# Enoyl-CoA hydratase (ROHU_016345), Labeo rohita [A0A498NKM0]

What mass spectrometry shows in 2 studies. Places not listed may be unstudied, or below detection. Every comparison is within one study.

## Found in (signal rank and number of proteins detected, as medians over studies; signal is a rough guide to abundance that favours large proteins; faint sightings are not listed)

- kidney [#39 of 820 (1 study)]
- kidney (Labeo rohita with Edwardsiella tarda) [#42 of 660 (1 study)]
- intestine [#300 of 2000 (1 study)]